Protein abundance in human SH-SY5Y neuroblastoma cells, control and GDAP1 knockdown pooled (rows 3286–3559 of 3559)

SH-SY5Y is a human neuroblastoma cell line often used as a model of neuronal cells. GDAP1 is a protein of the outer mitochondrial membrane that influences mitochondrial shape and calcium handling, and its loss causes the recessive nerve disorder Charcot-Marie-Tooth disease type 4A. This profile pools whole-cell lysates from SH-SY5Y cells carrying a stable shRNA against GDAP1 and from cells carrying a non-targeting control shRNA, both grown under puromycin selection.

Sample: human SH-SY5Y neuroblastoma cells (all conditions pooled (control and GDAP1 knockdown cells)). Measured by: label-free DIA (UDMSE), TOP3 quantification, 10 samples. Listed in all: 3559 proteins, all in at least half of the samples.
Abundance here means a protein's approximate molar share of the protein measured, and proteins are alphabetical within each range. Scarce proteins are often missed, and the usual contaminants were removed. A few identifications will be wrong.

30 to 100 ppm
* ANKRD31 (Ankyrin repeat domain-containing protein 31)
* ARVCF (Splicing regulator ARVCF)
* COG8 (Conserved oligomeric Golgi complex subunit 8)
* ERCC3 (General transcription and DNA repair factor IIH helicase/translocase subunit XPB)
* GAD1 (Glutamate decarboxylase 1)
* MADD (MAP kinase-activating death domain protein)
* MYH7 (Myosin-7)
* NOMO1 (BOS complex subunit NOMO1)
* NOP16 (Nucleolar protein 16)
* OBSL1 (Obscurin-like protein 1)
* PRRC2B (Protein PRRC2B)
* SLC4A7 (Sodium bicarbonate cotransporter 3)
* TMEM214 (Transmembrane protein 214)
* TUT4 (Terminal uridylyltransferase 4)
* WASHC5 (WASH complex subunit 5)
* XAB2 (Pre-mRNA-splicing factor SYF1)

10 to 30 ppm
* ABCA8 (ABC-type organic anion transporter ABCA8)
* ABCC6 (ATP-binding cassette sub-family C member 6)
* ABR (Active breakpoint cluster region-related protein)
* ACTR1B (Beta-centractin)
* ADAMTS12 (A disintegrin and metalloproteinase with thrombospondin motifs 12)
* AFF4 (AF4/FMR2 family member 4)
* AHI1 (Jouberin)
* AKAP17A (A-kinase anchor protein 17A)
* AKAP8 (A-kinase anchor protein 8)
* ALDH1B1 (Aldehyde dehydrogenase X, mitochondrial)
* ALK (ALK tyrosine kinase receptor)
* ANKRD62 (Ankyrin repeat domain-containing protein 62)
* APBB1 (Amyloid beta precursor protein binding family B member 1)
* APOOL (MICOS complex subunit MIC27)
* ARAP1 (Arf-GAP with Rho-GAP domain, ANK repeat and PH domain-containing protein 1)
* ARFGEF2 (Brefeldin A-inhibited guanine nucleotide-exchange protein 2)
* ARHGEF17 (Rho guanine nucleotide exchange factor 17)
* ARL2BP (ADP-ribosylation factor-like protein 2-binding protein)
* ASMTL (Probable bifunctional dTTP/UTP pyrophosphatase/methyltransferase protein)
* ASXL2 (Putative Polycomb group protein ASXL2)
* ASXL3 (Putative Polycomb group protein ASXL3)
* ATAD3C (ATPase family AAA domain-containing protein 3C)
* ATP11B (Phospholipid-transporting ATPase IF)
* ATP2A3 (Sarcoplasmic/endoplasmic reticulum calcium ATPase 3)
* ATP4A (Potassium-transporting ATPase alpha chain 1)
* BAZ2B (Bromodomain adjacent to zinc finger domain protein 2B)
* BCR (Breakpoint cluster region protein)
* BOD1L1 (Biorientation of chromosomes in cell division protein 1-like 1)
* BRAP (BRCA1-associated protein)
* BRCA1 (Breast cancer type 1 susceptibility protein)
* BRD4 (Bromodomain-containing protein 4)
* BTAF1 (TATA-binding protein-associated factor 172)
* CBL (E3 ubiquitin-protein ligase CBL)
* CCDC141 (Coiled-coil domain-containing protein 141)
* CCDC146 (Coiled-coil domain-containing protein 146)
* CCDC51 (Mitochondrial potassium channel)
* CCDC66 (Coiled-coil domain-containing protein 66)
* CCDC97 (Coiled-coil domain-containing protein 97)
* CDK12 (Cyclin-dependent kinase 12)
* CEP170P1 (Cep170-like protein)
* CHAF1A (Chromatin assembly factor 1 subunit A)
* CHD8 (Chromodomain-helicase-DNA-binding protein 8)
* CHD9 (Chromodomain-helicase-DNA-binding protein 9)
* CNPY3 (Protein canopy homolog 3)
* COASY (Bifunctional coenzyme A synthase)
* CRAT (Carnitine O-acetyltransferase)
* DDX49 (Probable ATP-dependent RNA helicase DDX49)
* DEPDC1 (DEP domain-containing protein 1A)
* DMXL2 (DmX-like protein 2)
* DNAJC3 (DnaJ homolog subfamily C member 3)
* DOCK6 (Dedicator of cytokinesis protein 6)
* DOCK8 (Dedicator of cytokinesis protein 8)
* DOCK9 (Dedicator of cytokinesis protein 9)
* DOT1L (Histone-lysine N-methyltransferase, H3 lysine-79 specific)
* DUOX1 (Dual oxidase 1)
* DYSF (Dysferlin)
* EBNA1BP2 (Probable rRNA-processing protein EBP2)
* EFCAB5 (EF-hand calcium-binding domain-containing protein 5)
* EIF4ENIF1 (Eukaryotic translation initiation factor 4E transporter)
* EPG5 (Ectopic P granules protein 5 homolog)
* ETHE1 (Persulfide dioxygenase ETHE1, mitochondrial)
* EXD2 (Exonuclease 3'-5' domain-containing protein 2)
* FAM98A (Protein FAM98A)
* FANCB (Fanconi anemia group B protein)
* FANCD2 (Fanconi anemia group D2 protein)
* FAT1 (Protocadherin Fat 1)
* FAT4 (Protocadherin Fat 4)
* FBRSL1 (Fibrosin-1-like protein)
* FNBP1 (Formin-binding protein 1)
* GATAD2A (Transcriptional repressor p66-alpha)
* GLE1 (mRNA export factor GLE1)
* GNAT3 (Guanine nucleotide-binding protein G(t) subunit alpha-3)
* GPSM1 (G-protein-signaling modulator 1)
* GSTZ1 (Maleylacetoacetate isomerase)
* HAUS1 (HAUS augmin-like complex subunit 1)
* HAUS7 (HAUS augmin-like complex subunit 7)
* HEATR5B (HEAT repeat-containing protein 5B)
* HELLS (Lymphoid-specific helicase)
* HIRIP3 (HIRA-interacting protein 3)
* IFT81 (Intraflagellar transport protein 81 homolog)
* IGF1R (Insulin-like growth factor 1 receptor)
* IGSF3 (Immunoglobulin superfamily member 3)
* INF2 (Inverted formin-2)
* INSR (Insulin receptor)
* INTS3 (Integrator complex subunit 3)
* IRF2BPL (Probable E3 ubiquitin-protein ligase IRF2BPL)
* ITGA2 (Integrin alpha-2)
* ITGB5 (Integrin beta-5)
* ITSN2 (Intersectin-2)
* IWS1 (Protein IWS1 homolog)
* JAKMIP3 (Janus kinase and microtubule-interacting protein 3)
* KCTD15 (BTB/POZ domain-containing protein KCTD15)
* KIF2C (Kinesin-like protein KIF2C)
* KIF3B (Kinesin-like protein KIF3B)
* LAMA1 (Laminin subunit alpha-1)
* LAS1L (Ribosomal biogenesis protein LAS1L)
* LRBA (Lipopolysaccharide-responsive and beige-like anchor protein)
* LRRC8C (Volume-regulated anion channel subunit LRRC8C)
* LTN1 (E3 ubiquitin-protein ligase listerin)
* MAPK8IP3 (C-Jun-amino-terminal kinase-interacting protein 3)
* MCM10 (Protein MCM10 homolog)
* MNS1 (Meiosis-specific nuclear structural protein 1)
* MPHOSPH10 (U3 small nucleolar ribonucleoprotein protein MPP10)
* MPI (Mannose-6-phosphate isomerase)
* MPV17 (Mitochondrial inner membrane protein Mpv17)
* MTA3 (Metastasis-associated protein MTA3)
* MTHFD2 (Bifunctional methylenetetrahydrofolate dehydrogenase/cyclohydrolase, mitochondrial)
* MTUS2 (Microtubule-associated tumor suppressor candidate 2)
* MYO5C (Unconventional myosin-Vc)
* MYOF (Myoferlin)
* N4BP2 (NEDD4-binding protein 2)
* NCALD (Neurocalcin-delta)
* NCOR1 (Nuclear receptor corepressor 1)
* NEDD4 (E3 ubiquitin-protein ligase NEDD4)
* NFKB2 (Nuclear factor NF-kappa-B p100 subunit)
* NHSL2 (NHS-like protein 2)
* NLRC4 (NLR family CARD domain-containing protein 4)
* NOM1 (Nucleolar MIF4G domain-containing protein 1)
* NSD2 (Histone-lysine N-methyltransferase NSD2)
* NUBP2 (Cytosolic Fe-S cluster assembly factor NUBP2)
* NWD1 (NACHT domain- and WD repeat-containing protein 1)
* ODAD2 (Outer dynein arm-docking complex subunit 2)
* OSBPL5 (Oxysterol-binding protein-related protein 5)
* PACSIN3 (Protein kinase C and casein kinase substrate in neurons protein 3)
* PASK (PAS domain-containing serine/threonine-protein kinase)
* PBXIP1 (Pre-B-cell leukemia transcription factor-interacting protein 1)
* PCBP4 (Poly(rC)-binding protein 4)
* PCDH15 (Protocadherin-15)
* PDIA5 (Protein disulfide-isomerase A5)
* PEAK1 (Inactive tyrosine-protein kinase PEAK1)
* PEX5 (Peroxisomal targeting signal 1 receptor)
* PHIP (PH-interacting protein)
* PIK3C2A (Phosphatidylinositol 4-phosphate 3-kinase C2 domain-containing subunit alpha)
* PKIB (cAMP-dependent protein kinase inhibitor beta)
* PLS1 (Plastin-1)
* PLXNA2 (Plexin-A2)
* PNMA2 (Paraneoplastic antigen Ma2)
* PNPLA6 (Patatin-like phospholipase domain-containing protein 6)
* POLR3A (DNA-directed RNA polymerase III subunit RPC1)
* POLR3B (DNA-directed RNA polymerase III subunit RPC2)
* POP4 (Ribonuclease P protein subunit p29)
* PRKAA1 (5'-AMP-activated protein kinase catalytic subunit alpha-1)
* PRKAB2 (5'-AMP-activated protein kinase subunit beta-2)
* PRPF40B (Pre-mRNA-processing factor 40 homolog B)
* PTBP2 (Polypyrimidine tract-binding protein 2)
* PTCD3 (Small ribosomal subunit protein mS39)
* PTPRK (Receptor-type tyrosine-protein phosphatase kappa)
* RAB15 (Ras-related protein Rab-15)
* RADIL (Ras-associating and dilute domain-containing protein)
* RAP2C (Ras-related protein Rap-2c)
* REC8 (Meiotic recombination protein REC8 homolog)
* RHOB (Rho-related GTP-binding protein RhoB)
* RHOJ (Rho-related GTP-binding protein RhoJ)
* RILPL1 (RILP-like protein 1)
* RRM2B (Ribonucleoside-diphosphate reductase subunit M2 B)
* SAMD9 (Sterile alpha motif domain-containing protein 9)
* SAR1B (Small COPII coat GTPase SAR1B)
* SCAF11 (Protein SCAF11)
* SCN3A (Sodium channel protein type 3 subunit alpha)
* SCN4A (Sodium channel protein type 4 subunit alpha)
* SCN8A (Sodium channel protein type 8 subunit alpha)
* SCRIB (Protein scribble homolog)
* SECISBP2 (Selenocysteine insertion sequence-binding protein 2)
* SH3BP5L (SH3 domain-binding protein 5-like)
* SHTN1 (Shootin-1)
* SLC25A12 (Electrogenic aspartate/glutamate antiporter SLC25A12, mitochondrial)
* SLF1 (SMC5-SMC6 complex localization factor protein 1)
* SLTM (SAFB-like transcription modulator)
* SMC5 (Structural maintenance of chromosomes protein 5)
* SMPD1 (Sphingomyelin phosphodiesterase)
* SNIP1 (Smad nuclear-interacting protein 1)
* SNX17 (Sorting nexin-17)
* SPC24 (Kinetochore protein Spc24)
* SRGAP1 (SLIT-ROBO Rho GTPase-activating protein 1)
* SRGAP2 (SLIT-ROBO Rho GTPase-activating protein 2)
* SVIL (Supervillin)
* SYCP1 (Synaptonemal complex protein 1)
* SYNE3 (Nesprin-3)
* SYNRG (Synergin gamma)
* TAF1 (Transcription initiation factor TFIID subunit 1)
* TAOK1 (Serine/threonine-protein kinase TAO1)
* TBC1D4 (TBC1 domain family member 4)
* TENM2 (Teneurin-2)
* TERF2 (Telomeric repeat-binding factor 2)
* TET2 (Methylcytosine dioxygenase TET2)
* TEX14 (Inactive serine/threonine-protein kinase TEX14)
* TIMM23B (Mitochondrial import inner membrane translocase subunit Tim23B)
* TLE3 (Transducin-like enhancer protein 3)
* TMEM115 (Transmembrane protein 115)
* TMEM35A (Novel acetylcholine receptor chaperone)
* TNKS1BP1 (182 kDa tankyrase-1-binding protein)
* TRAPPC10 (Trafficking protein particle complex subunit 10)
* TRPM6 (Transient receptor potential cation channel subfamily M member 6)
* TRPM7 (Transient receptor potential cation channel subfamily M member 7)
* TSHZ1 (Teashirt homolog 1)
* TTC3 (E3 ubiquitin-protein ligase TTC3)
* TTC4 (Tetratricopeptide repeat protein 4)
* TUBAL3 (Tubulin alpha chain-like 3)
* TUBGCP2 (Gamma-tubulin complex component 2)
* TXLNG (Gamma-taxilin)
* UBA7 (Ubiquitin-like modifier-activating enzyme 7)
* UBR2 (E3 ubiquitin-protein ligase UBR2)
* UFL1 (E3 UFM1-protein ligase 1)
* UPF3B (Regulator of nonsense transcripts 3B)
* URB2 (Unhealthy ribosome biogenesis protein 2 homolog)
* VPS11 (Vacuolar protein sorting-associated protein 11 homolog)
* VPS36 (Vacuolar protein-sorting-associated protein 36)
* VPS53 (Vacuolar protein sorting-associated protein 53 homolog)
* WDR81 (WD repeat-containing protein 81)
* WHAMM (WASP homolog-associated protein with actin, membranes and microtubules)
* WRN (Bifunctional 3'-5' exonuclease/ATP-dependent helicase WRN)
* YTHDC2 (3'-5' RNA helicase YTHDC2)
* ZC3H13 (Zinc finger CCCH domain-containing protein 13)
* ZDBF2 (DBF4-type zinc finger-containing protein 2)
* ZFYVE16 (Zinc finger FYVE domain-containing protein 16)
* ZFYVE26 (Zinc finger FYVE domain-containing protein 26)

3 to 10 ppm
* AKAP6 (A-kinase anchor protein 6)
* ANAPC1 (Anaphase-promoting complex subunit 1)
* BRWD1 (Bromodomain and WD repeat-containing protein 1)
* CARD11 (Caspase recruitment domain-containing protein 11)
* CGNL1 (Cingulin-like protein 1)
* CUL9 (Cullin-9)
* DCAKD (Dephospho-CoA kinase domain-containing protein)
* DENND4C (DENN domain-containing protein 4C)
* DEUP1 (Deuterosome assembly protein 1)
* FAM184A (Protein FAM184A)
* GBF1 (Golgi-specific brefeldin A-resistance guanine nucleotide exchange factor 1)
* GNAL (Guanine nucleotide-binding protein G(olf) subunit alpha)
* HSP90AA5P (Putative heat shock protein HSP 90-alpha A5)
* INPP4A (Inositol polyphosphate-4-phosphatase type I A)
* JARID2 (Protein Jumonji)
* LCT (Lactase/phlorizin hydrolase)
* LRRIQ1 (Leucine-rich repeat- and IQ domain-containing protein 1)
* MKS1 (Tectonic-like complex member MKS1)
* MYH13 (Myosin-13)
* PARP14 (Protein mono-ADP-ribosyltransferase PARP14)
* PIKFYVE (1-phosphatidylinositol 3-phosphate 5-kinase)
* PKDREJ (Polycystin family receptor for egg jelly)
* PMS2 (Mismatch repair endonuclease PMS2)
* POF1B (Protein POF1B)
* PPIC (Peptidyl-prolyl cis-trans isomerase C)
* PRUNE2 (Protein prune homolog 2)
* RAD54L2 (Helicase ARIP4)
* SH3BP4 (SH3 domain-binding protein 4)
* SUGP1 (SURP and G-patch domain-containing protein 1)
* TACC3 (Transforming acidic coiled-coil-containing protein 3)
* TBC1D2B (TBC1 domain family member 2B)
* TCHH (Trichohyalin)
* TENM4 (Teneurin-4)
* THADA (tRNA (32-2'-O)-methyltransferase regulator THADA)
* TMEM94 (Transmembrane protein 94)
* TSGA10 (Testis-specific gene 10 protein)
* UNC13A (Protein unc-13 homolog A)
* WWC2 (Protein WWC2)
* ZC3H4 (Zinc finger CCCH domain-containing protein 4)

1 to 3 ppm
* FILIP1L (Filamin A-interacting protein 1-like)
* FNBP4 (Formin-binding protein 4)
* KIF3A (Kinesin-like protein KIF3A)